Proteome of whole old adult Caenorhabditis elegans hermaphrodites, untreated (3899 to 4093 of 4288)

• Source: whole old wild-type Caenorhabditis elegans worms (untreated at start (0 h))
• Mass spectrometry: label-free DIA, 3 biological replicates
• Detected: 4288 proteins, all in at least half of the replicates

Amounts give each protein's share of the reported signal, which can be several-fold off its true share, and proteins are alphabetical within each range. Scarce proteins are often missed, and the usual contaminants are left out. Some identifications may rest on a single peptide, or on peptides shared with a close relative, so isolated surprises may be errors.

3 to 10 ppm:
• 5'-AMP-activated protein kinase subunit beta-1 (aakb-1) [Q9XUY2]
• Large neutral amino acids transporter small subunit 1 (aat-3) [O17395]
• Adr-2-binding protein 1 (adbp-1) [G5EDW1]
• Class II aldolase/adducin N-terminal domain-containing protein (add-2) [Q1ZXU2]
• Alpha/beta hydrolase fold-3 domain-containing protein (afmd-2) [O62460]
• Alpha-1,2-mannosyltransferase algn-9 (algn-9) [P54002]
• Fe2OG dioxygenase domain-containing protein (alkb-8) [Q9U3P9]
• Protein archease-like (arch-1) [Q9TZN1]
• arginine kinase (argk-1) [O45518]
• Actin-related protein 10 (arp-11) [Q9GYR2]
• TUG ubiquitin-like domain-containing protein (asps-1) [Q17425]
• Ubiquitin-like modifier-activating enzyme ATG7 (atg-7) [G5EBK4]
• Plus3 domain-containing protein (B0041.8) [Q95R19]
• U3 small nucleolar RNA-associated protein 18 homolog (B0280.9) [P42000]
• Uncharacterized protein B0361.3 (B0361.3) [Q7JPQ6]
• F-box domain-containing protein (B0393.3) [Q17492]
• Aromatic-L-amino-acid decarboxylase (bas-1) [H2KYG4]
• Beta,beta-carotene 9',10'-oxygenase (bcmo-2) [Q9TXT9]
• bed-2 [Q9XWZ9]
• BRCA1-associated RING domain protein 1 (brd-1) [Q21209]
• Flavin-containing monooxygenase (C01H6.4) [Q17585]
• HABP4_PAI-RBP1 domain-containing protein (C10G8.8) [H2KYP5]
• Protein MAK16 homolog (C16A3.6) [Q18035]
• asparaginase (C27A7.5) [A5Z2U5]
• Protein FMC1 homolog (C29E4.12) [Q8MNU8]
• DUF4440 domain-containing protein (C39D10.8) [H2KYM0]
• phospholipase A2 (C45B2.6) [Q95YD2]
• Glycerol-3-phosphate phosphatase (C45E5.1) [Q18645]
• RNA helicase (C46F11.4) [Q93382]
• Dymeclin (C47D12.2) [Q18668]
• Protein FAM50 homolog (C47E8.4) [Q18691]
• FHA domain-containing protein (C49A9.9) [Q9BKP7]
• CPG4 domain-containing protein (C50F4.8) [Q18743]
• Solute carrier family 23 member 2 (C51E3.6) [Q18771]
• DUF7107 domain-containing protein (C53B7.3) [H2KZE4]
• C54D2.1 [Q18839]
• mRNA-capping enzyme (cel-1) [Q17607]
• CCHC-type domain-containing protein (CELE_F07E5.5) [P91223]
• Small-subunit processome Utp12 domain-containing protein (CELE_F13H8.2) [Q19433]
• Thrombospondin type 1 domain protein (CELE_F14H12.3) [Q966K7]
• Uncharacterized protein (CELE_F15B9.6) [Q19481]
• Ovule protein (CELE_F20E11.17) [A8DZ49]
• N-terminal methionine N(alpha)-acetyltransferase NatE (CELE_F40F4.7) [Q20220]
• Sulfhydryl oxidase (CELE_F47B7.2) [H2KZY5]
• Ribosomal L1 domain-containing protein (CELE_F53F4.11) [Q20720]
• Uncharacterized protein (CELE_F54D10.5) [Q9TZ88]
• GST C-terminal domain-containing protein (CELE_F55A11.6) [G3MU11]
• SMP-LTD domain-containing protein (CELE_F55C12.5) [H2L079]
• CHK kinase-like domain-containing protein (CELE_F58B4.5) [Q20974]
• S1 motif domain-containing protein (CELE_F58F9.3) [H2KZC6]
• Prohormone-4 (CELE_F58H1.7) [G5EBT2]
• Major facilitator superfamily (MFS) profile domain-containing protein (CELE_K09C4.5) [Q21381]
• aralkylamine N-acetyltransferase (CELE_M7.8) [Q21589]
• DUF4440 domain-containing protein (CELE_R09E12.9) [Q4R148]
• WD repeat-containing protein 74 (CELE_T06E6.1) [O45757]
• Protein PFC0760c-like (CELE_T12D8.9) [G5EBU8]
• Fibrinogen C-terminal domain-containing protein (CELE_T15B7.1) [Q5ZR75]
• START domain-containing protein 10 (CELE_T28D6.7) [O18155]
• Lipase_GDSL domain-containing protein (CELE_W02B12.1) [Q23119]
• DapB_N domain-containing protein (CELE_W07A12.8) [G5EDC9]
• Ribosome biogenesis protein NSA2 homolog (CELE_W09C5.1) [G5EFH0]
• Abnormal cell migration protein 18-like fibronectin type I domain-containing protein (CELE_Y37D8A.3) [Q9XWV1]
• N-alpha-acetyltransferase 40 (CELE_Y38A10A.7) [Q95X11]
• Phospholipid/glycerol acyltransferase domain-containing protein (CELE_Y38C1AA.1) [H2KZW7]
• tRNA pseudouridine(55) synthase (CELE_Y48C3A.20) [Q9U287]
• ATP-dependent RNA helicase DDX1 (CELE_Y55F3BR.1) [Q9N341]
• CX domain-containing protein (CELE_Y60C6A.1) [Q9UAZ5]
• Mediator complex subunit 9 (CELE_Y62E10A.23) [D5SGZ9]
• Brix domain-containing protein (CELE_Y69A2AR.1) [H2L0R7]
• DNA/pantothenate metabolism flavoprotein C-terminal domain-containing protein (CELE_Y71H2AM.6) [Q9BL36]
• LITAF domain-containing protein (CELE_Y87G2A.19) [Q56VY4]
• E3 SUMO-protein ligase NSE2 (CELE_ZK1248.11) [Q23420]
• diacylglycerol cholinephosphotransferase (cept-2) [G5EC25]
• Carboxylesterase type B domain-containing protein (cest-5.1) [Q17541]
• CRAL-TRIO domain-containing protein (cgr-1) [Q22824]
• C-type lectin domain-containing protein (clec-86) [Q18821]
• NADPH-dependent 3-demethoxyubiquinone 3-hydroxylase, mitochondrial (clk-1) [P48376]
• Putative cuticle collagen 90 (col-90) [P34340]
• Chondroitin sulfate proteoglycan 4 (cpg-24) [Q8WSN8]
• P-type Cu(+) transporter (cua-1) [G5ED40]
• CYtochrome P450 family (cyp-33c8) [O02641]
• Raptor N-terminal CASPase-like domain-containing protein (daf-15) [G5EEV7]
• Probable dynein light chain 2, cytoplasmic (dlc-2) [Q21557]
• Dynactin subunit 6 (dnc-6) [Q9N3F1]
• DnaJ homolog dnj-2 (dnj-2) [Q17433]
• J domain-containing protein (dnj-28) [Q9N3E0]
• Dicer-related helicase (drh-1) [G5EDI8]
• Rab GTPase-activating protein eat-17 (eat-17) [S6F527]
• Endoplasmic reticulum-Golgi intermediate compartment protein 2 (ergi-2) [G5EEW1]
• Piwi-like protein ergo-1 (ergo-1) [O61931]
• Cnd1 domain-containing protein (evl-14) [G5EC05]
• Exocyst complex component 7 (exoc-7) [P91149]
• Uncharacterized protein F37A4.1 (F37A4.1) [P41879]
• Putative esterase F42H10.6 (F42H10.6) [P34419]
• Inositol hexakisphosphate and diphosphoinositol-pentakisphosphate kinase (F46F11.1) [P91309]
• FUN14 domain-containing protein fndc-1 (fndc-1) [Q22252]
• WD repeat-containing protein fzy-1 (fzy-1) [Q09373]
• Cytoplasmic FMR1-interacting protein homolog (gex-2) [O44518]
• Gamma-tubulin interacting protein 2 (gip-2) [G5EF84]
• Poly(A) RNA polymerase gld-2 (gld-2) [O17087]
• Chitin synthase (gpaa-1) [A0A131MBA2]
• Glutathione transferase omega-1 (gsto-1) [P34345]
• Glutathione-dependent dehydroascorbate reductase (gsto-3) [O17234]
• HAlF transporter (PGP related) (haf-7) [Q9U275]
• RRM domain-containing protein (hrpa-2) [H2L0D0]
• RRM domain-containing protein (hrpl-1) [Q95QR5]
• Heat shock transcription factor hsf-1 (hsf-1) [G5EFT5]
• SHSP domain-containing protein (hsp-12.1) [O01263]
• HORMA domain-containing protein (htp-3) [O01820]
• Dilute domain-containing protein (hum-2) [Q8MYQ0]
• SOSS complex subunit A homolog (ints-3) [W6RQY9]
• Innexin-14 (inx-14) [O62136]
• Serine/threonine-protein kinase/endoribonuclease ire-1 (ire-1) [Q09499]
• Inositol 1,4,5-trisphosphate receptor itr-1 (itr-1) [Q9Y0A1]
• Kinesin-like protein klp-12 (klp-12) [G5EGS3]
• Outer kinetochore KNL1 complex subunit knl-1 (knl-1) [P34278]
• Laminin subunit alpha lam-3 (lam-3) [G5ECE3]
• Leukocyte cell-derived chemotaxin-2 homolog (lect-2) [Q21241]
• Multifunctional procollagen lysine hydroxylase and glycosyltransferase (let-268) [Q20679]
• DNA-directed RNA polymerase III subunit RPC3 (let-611) [Q8IG67]
• Tat-binding homolog 7 (lex-1) [P54816]
• Protein lin-10 (lin-10) [O17583]
• HTH OST-type domain-containing protein (lotr-1) [A5Z2T6]
• MAGE domain-containing protein (mage-1) [O01549]
• Cell division cycle protein 27 homolog (mat-1) [Q9N593]
• Mitochondrial scaffolding protein 1 (mics-1) [Q22638]
• EF-hand domain-containing protein (mlc-6) [Q21201]
• Uncharacterized protein (mlt-8) [O02106]
• MMS19 nucleotide excision repair protein (mms-19) [O76384]
• Matrix non-peptidase homolog 1 (mnp-1) [P46557]
• ABC-type glutathione-S-conjugate transporter (mrp-2) [Q20943]
• Large ribosomal subunit protein bL19m (mrpl-19) [Q95Y83]
• Mitochondrial Ribosomal Protein, Large (mrpl-20) [Q9NAG2]
• Mitochondrial Ribosomal Protein, Small (mrps-21) [Q9GYI2]
• Nuclear envelope integral membrane protein (nemp-1) [Q19293]
• Nucleolar GTP-binding protein 2 (ngp-1) [Q9U365]
• NAD(P) transhydrogenase, mitochondrial (nnt-1) [Q18031]
• NADH dehydrogenase [ubiquinone] 1 alpha subcomplex assembly factor 3 (nuaf-3) [Q93931]
• protein-disulfide reductase (nxnr-1) [Q9N3H9]
• Oxysterol-binding protein (obr-1) [A7DTF2]
• protein O-GlcNAcase (oga-1) [A8WFI7]
• Torsin-like protein (ooc-5) [Q95NU5]
• Progestin and adipoQ receptor-like protein 1 (paqr-1) [Q94177]
• Polyadenylation and cleavage factor homolog 11 (pcf-11) [Q09345]
• 3-phosphoinositide-dependent protein kinase 1 (pdk-1) [Q9Y1J3]
• p-GlycoProtein related (pgp-6) [G1K0X0]
• Maternal embryonic leucine zipper kinase (pig-1) [U4PR86]
• CDP-diacylglycerol--inositol 3-phosphatidyltransferase (pisy-1) [Q9U2G1]
• Phospholipase (pld-1) [G5EDU3]
• Mitogen-activated protein kinase pmk-1 (pmk-1) [Q17446]
• Peroxisomal Membrane Protein related (pmp-2) [Q18598]
• RNA-binding protein pno-1 (pno-1) [O18216]
• DNA polymerase epsilon catalytic subunit (pole-1) [O62218]
• Amidophosphoribosyltransferase (ppat-1) [Q22134]
• Pre-rRNA-processing protein pro-1 (pro-1) [Q22006]
• TPR_REGION domain-containing protein (prx-5) [Q18426]
• Probable DNA replication complex GINS protein PSF2 (psf-2) [O62193]
• Tyrosine-protein phosphatase non-receptor type ptp-2 (ptp-2) [G5EC24]
• RAVE complex protein Rav1 C-terminal domain-containing protein (rbc-1) [D6R8W9]
• Serine/threonine-protein kinase RIO1 (riok-1) [O44959]
• Ribonuclease H2 subunit A (rnh-2) [Q9U6P6]
• DNA-directed RNA polymerase III subunit RPC8 (rpc-25) [Q23645]
• Ribosomal protein (rpl-1) [Q95Y46]
• RNA polymerase I associated factor, A49-like protein (rpoa-49) [Q95X83]
• Protein transport protein sec16 (sec-16a.2) [H2KZQ8]
• Exocyst complex component 3 (sec-6) [Q19262]
• Probable trafficking protein particle complex subunit 2 (sedl-1) [O02173]
• Peptidyl-prolyl cis-trans isomerase sig-7 (sig-7) [G5EEW6]
• Nonsense-mediated mRNA decay factor SMG8 (smg-8) [O62301]
• Neuroblastoma-amplified sequence (smgl-1) [P90841]
• Inheritance of peroxisomes protein 1 (spg-20) [O44735]
• Putative methyltransferase spot-1 (spot-1) [Q10950]
• Saposin B-type domain-containing protein (spp-2) [Q8MPX7]
• GRIP domain-containing protein (sql-1) [D0Z5P0]
• ZZ-type domain-containing protein (sqst-1) [F1LIM5]
• L-serine deaminase (srdh-1) [Q21080]
• PHAF1 protein T01G9.2 (T01G9.2) [P34692]
• Uncharacterized protein T19C3.4 (T19C3.4) [Q10010]
• Transcription initiation factor TFIID subunit 10 (taf-10) [Q95ZS0]
• tag-296 [A7DT41]
• Tyrosine decarboxylase (tdc-1) [Q95ZS2]
• Mitochondrial import inner membrane translocase subunit TIM23 (timm-23) [Q9XVQ2]
• Mitochondrial import inner membrane translocase subunit Tim10 (tin-10) [Q9Y0V6]
• Peptidase S1 domain-containing protein (try-1) [Q23528]
• Serine-rich adhesin for platelets (tsct-2) [Q9U290]
• Tetraspanin (tsp-9) [Q18177]
• protein-synthesizing GTPase (tufm-2) [G5EDF5]
• E3 ubiquitin-protein ligase ubr-1 (ubr-1) [P91133]
• UBR-type domain-containing protein (ubr-4) [A0A0S4XR36]
• glucuronosyltransferase (ugt-1) [Q17403]
• glucuronosyltransferase (ugt-45) [Q965X5]
• JNK-interacting protein (unc-16) [P34609]
• BAG domain-containing protein (unc-23) [O61980]
• VPS37 C-terminal domain-containing protein (vps-37) [O44158]
• Probable RNA 3'-terminal phosphate cyclase-like protein (ZK1127.5) [Q23400]